# EGM_20783, Pyridoxal-dependent decarboxylase domain-containing protein 1 in Macaca fascicularis [G8F580]

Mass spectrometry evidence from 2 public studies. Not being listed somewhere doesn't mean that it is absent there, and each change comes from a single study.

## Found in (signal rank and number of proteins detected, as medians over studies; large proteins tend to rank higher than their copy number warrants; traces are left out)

liver | rank 1900 of 4300 (1 study)
cerebral cortex | rank 2400 of 5300 (1 study)
spinal cord | rank 2800 of 5200 (1 study)